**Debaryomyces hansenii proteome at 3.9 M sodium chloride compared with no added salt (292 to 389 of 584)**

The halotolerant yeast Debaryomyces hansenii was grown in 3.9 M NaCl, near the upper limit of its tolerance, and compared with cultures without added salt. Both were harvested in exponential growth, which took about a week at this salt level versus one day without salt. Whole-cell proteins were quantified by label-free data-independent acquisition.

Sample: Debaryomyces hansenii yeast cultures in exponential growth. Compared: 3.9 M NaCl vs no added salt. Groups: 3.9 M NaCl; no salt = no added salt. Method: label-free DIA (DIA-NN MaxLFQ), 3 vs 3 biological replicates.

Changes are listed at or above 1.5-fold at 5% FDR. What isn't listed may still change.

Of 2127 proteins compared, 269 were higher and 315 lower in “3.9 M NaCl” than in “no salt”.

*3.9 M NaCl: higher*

| gene | accession | description | fold change | consistent replicates |
| --- | --- | --- | --- | --- |
| DEHA2B15334g | Q6BW03 | DEHA2B15334p | 2× | 3/3 |
| DEHA2F02508g | Q6BMU7 | DEHA2F02508p | 1.9× | 3/3 |
| SQS1 | Q6BYP9 | Protein SQS1 | 1.9× | 3/3 |
| DEHA2C13310g | Q6BU62 | DEHA2C13310p | 1.9× | 3/3 |
| DEHA2C01474g | Q6BVM3 | DEHA2C01474p | 1.9× | 3/3 |
| DEHA2E02640g | Q6BQS6 | Amine oxidase | 1.9× | 3/3 |
| DEHA2C07480g | B5RT86 | DEHA2C07480p | 1.9× | 3/3 |
| DEHA2A09152g | Q6BYJ2 | Oleate-induced peroxisomal protein POX18 | 1.9× | 3/3 |
| DEHA2F05962g | Q6BMF2 | Gamma-glutamylcyclotransferase | 1.9× | 3/3 |
| DEHA2F10736g | Q6BLU1 | Acetylglutamate kinase | 1.9× | 3/3 |
| DEHA2C05412g | B5RT77 | Carbamoyl phosphate synthase arginine-specific large chain | 1.9× | 3/3 |
| RRF1 | Q6BLC3 | Ribosome-recycling factor, mitochondrial | 1.9× | 3/3 |
| DEHA2A11220g | Q6BY99 | DEHA2A11220p | 1.9× | 3/3 |
| DEHA2F23892g | Q6BK90 | DEHA2F23892p | 1.9× | 3/3 |
| PRP5 | Q6BML1 | Pre-mRNA-processing ATP-dependent RNA helicase PRP5 | 1.9× | 3/3 |
| DEHA2B00968g | Q6BXQ9 | DEHA2B00968p | 1.9× | 3/3 |
| DEHA2D15180g | Q6BRM8 | DEHA2D15180p | 1.9× | 3/3 |
| RRD2 | Q6BU97 | Serine/threonine-protein phosphatase 2A activator 2 | 1.9× | 3/3 |
| DEHA2G19668g | Q6BHC3 | Phospholipid scramblase | 1.9× | 3/3 |
| DEHA2A09218g | Q6BYI9 | DEHA2A09218p | 1.9× | 3/3 |
| DEHA2D06930g | B5RTE1 | alpha-1,2-Mannosidase | 1.8× | 3/3 |
| DEHA2D11308g | Q6BS63 | Endoplasmic reticulum transmembrane protein | 1.8× | 3/3 |
| DEHA2F23078g | Q6BKC7 | DEHA2F23078p | 1.8× | 3/3 |
| DEHA2C03740g | Q6BVC5 | DEHA2C03740p | 1.8× | 3/3 |
| DEHA2G16214g | Q6BHS1 | mitochondrial processing peptidase | 1.8× | 3/3 |
| DEHA2G07370g | Q6BIV3 | DEHA2G07370p | 1.8× | 3/3 |
| DEHA2A09790g | Q6BYG2 | DEHA2A09790p | 1.8× | 3/3 |
| DEHA2B04708g | Q6BXA2 | Protein phosphatase PP2A regulatory subunit B | 1.8× | 3/3 |
| DEHA2C11638g | B5RTA0 | DEHA2C11638p | 1.8× | 3/3 |
| DEHA2C13662g | Q6BU47 | Arginosuccinase | 1.8× | 3/3 |
| DEHA2G16654g | Q6BHQ6 | DEHA2G16654p | 1.8× | 3/3 |
| DEHA2C03630g | Q6BVD0 | DEHA2C03630p | 1.8× | 3/3 |
| DEHA2B08646g | Q6BWT7 | DEHA2B08646p | 1.8× | 3/3 |
| DEHA2G14718g | B5RUT2 | DEHA2G14718p | 1.8× | 3/3 |
| DEHA2C13398g | Q6BU58 | DEHA2C13398p | 1.8× | 3/3 |
| DEHA2E20526g | Q6BNM6 | Protein phosphatase | 1.8× | 3/3 |
| DEHA2E08888g | B5RTX8 | Succinate dehydrogenase [ubiquinone] flavoprotein subunit, mitochondrial | 1.8× | 3/3 |
| DEHA2F09372g | Q6BM03 | Glycerol-3-phosphate dehydrogenase | 1.8× | 3/3 |
| DEHA2E09174g | Q6BQ13 | DNA helicase | 1.8× | 3/3 |
| DEHA2B02178g | Q6BXK7 | Glyoxalase II | 1.8× | 3/3 |
| DEHA2A11858g | Q6BY74 | Candidapepsin | 1.8× | 3/3 |
| DEHA2B08008g | Q6BWW5 | Glucosidase II subunit alpha | 1.7× | 3/3 |
| DEHA2F07040g | B5RUA9 | DEHA2F07040p | 1.7× | 3/3 |
| DEHA2E18568g | Q6BNW1 | Phosphoenolpyruvate carboxykinase (ATP) | 1.7× | 3/3 |
| DEHA2G10802g | Q6BIF9 | DEHA2G10802p | 1.7× | 3/3 |
| DEHA2D15972g | Q6BRJ2 | DEHA2D15972p | 1.7× | 3/3 |
| DEHA2E04664g | Q6BQJ8 | DEHA2E04664p | 1.7× | 3/3 |
| DEHA2F21912g | Q6BKH6 | DEHA2F21912p | 1.7× | 3/3 |
| DEHA2F13684g | Q6BLG3 | FXNA-related family protease 1 | 1.7× | 3/3 |

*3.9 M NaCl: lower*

| gene | protein id | name | fold change | consistent replicates |
| --- | --- | --- | --- | --- |
| FES1 | Q6BLA1 | Hsp70 nucleotide exchange factor FES1 | 1.8× | 3/3 |
| RPL17 | Q6BM53 | Large ribosomal subunit protein uL22 | 1.8× | 3/3 |
| DEHA2F18854g | B5RUJ0 | DEHA2F18854p | 1.8× | 3/3 |
| DEHA2G21296g | Q6BH53 | Vacuolar transporter chaperone complex subunit 4 | 1.8× | 3/3 |
| DEHA2C09152g | Q6BUP4 | Pyruvate dehydrogenase E1 component subunit beta | 1.8× | 3/3 |
| EAF1 | Q6BI82 | Chromatin modification-related protein EAF1 | 1.8× | 3/3 |
| DEHA2A07128g | Q6BYT4 | Large ribosomal subunit protein eL38 | 1.8× | 3/3 |
| DEHA2F25124g | Q6BK39 | DEHA2F25124p | 1.8× | 3/3 |
| DEHA2G03102g | Q6BJE1 | DEHA2G03102p | 1.8× | 3/3 |
| DEHA2D09416g | Q6BSE6 | 60S ribosomal protein L6 | 1.8× | 3/3 |
| EGD1 | Q6BLV1 | Nascent polypeptide-associated complex subunit beta | 1.8× | 3/3 |
| RSM25 | Q6BUH8 | Small ribosomal subunit protein mS23 | 1.8× | 3/3 |
| COX1/aI3 | A9RAH5 | Cytochrome c oxidase subunit 1 | 1.8× | 3/3 |
| DEHA2A13134g | Q6BY19 | DEHA2A13134p | 1.8× | 3/3 |
| DEHA2F16566g | Q6BL42 | DEHA2F16566p | 1.8× | 3/3 |
| DEHA2F21054g | Q6BKK6 | Nucleolar protein 2 | 1.8× | 3/3 |
| DEHA2C04576g | B5RT72 | Probable NADPH dehydrogenase | 1.8× | 3/3 |
| DEHA2A09372g | Q6BYI2 | RNA helicase | 1.8× | 3/3 |
| DEHA2C16698g | Q6BTQ5 | DNA repair protein RAD51 homolog | 1.8× | 3/3 |
| DEHA2C05016g | B5RT75 | DEHA2C05016p | 1.8× | 3/3 |
| DEHA2D04026g | B5RTR0 | DEHA2D04026p | 1.8× | 3/3 |
| DEHA2B15708g | Q6BVY6 | DEHA2B15708p | 1.8× | 3/3 |
| NOP14 | Q6BW57 | Probable nucleolar complex protein 14 | 1.8× | 3/3 |
| DEHA2B13970g | B5RT03 | DEHA2B13970p | 1.8× | 3/3 |
| DEHA2G13068g | Q6BI65 | Methionine aminopeptidase | 1.8× | 3/3 |
| DEHA2C04312g | W0TYR2 | tRNA pseudouridine synthase 1 | 1.8× | 3/3 |
| DEHA2G13728g | B5RUS3 | Ribosomal protein L19 | 1.8× | 3/3 |
| DEHA2D06182g | Q6BSU3 | C-22 sterol desaturase ERG5 | 1.8× | 3/3 |
| DEHA2D16940g | B5RTJ6 | DEHA2D16940p | 1.8× | 2/2 |
| DEHA2C10670g | B5RT96 | DNA-directed RNA polymerase subunit | 1.8× | 3/3 |
| DEHA2A12782g | Q6BY35 | 60S ribosomal protein L28 | 1.8× | 3/3 |
| DEHA2E09614g | B5RTY5 | DEHA2E09614p | 1.8× | 3/3 |
| DEHA2A09306g | Q6BYI5 | 40S ribosomal protein S7 | 1.8× | 3/3 |
| DEHA2F16170g | Q6BL59 | DEHA2F16170p | 1.7× | 3/3 |
| DEHA2G20306g | Q6BH96 | GTP cyclohydrolase 1 | 1.7× | 3/3 |
| DEHA2G22990g | B5RUZ2 | UTP--glucose-1-phosphate uridylyltransferase | 1.7× | 3/3 |
| DEHA2D17116g | Q6BRE1 | DEHA2D17116p | 1.7× | 3/3 |
| DEHA2D18216g | B5RTL5 | NADPH:adrenodoxin oxidoreductase, mitochondrial | 1.7× | 3/3 |
| DBP6 | Q6BPT8 | ATP-dependent RNA helicase DBP6 | 1.7× | 3/3 |
| DEHA2D10472g | Q6BS99 | DEHA2D10472p | 1.7× | 3/3 |
| DEHA2E08338g | Q6BQ50 | DEHA2E08338p | 1.7× | 3/3 |
| DEHA2F22308g | Q6BKF8 | DEHA2F22308p | 1.7× | 3/3 |
| PNO1 | Q6BJ75 | Pre-rRNA-processing protein PNO1 | 1.7× | 3/3 |
| DEHA2F21384g | B5RUL1 | DEHA2F21384p | 1.7× | 3/3 |
| DEHA2G09790g | Q6BIJ9 | DEHA2G09790p | 1.7× | 3/3 |
| MVD1 | Q6BY07 | Diphosphomevalonate decarboxylase | 1.7× | 3/3 |
| DEHA2G03410g | Q6BJC7 | rRNA biogenesis protein RRP5 | 1.7× | 3/3 |
| DEHA2G02662g | Q6BJG2 | 60S ribosomal protein L20 | 1.7× | 3/3 |
| DEHA2F23540g | Q6BKA5 | DNA-directed RNA polymerase subunit | 1.7× | 3/3 |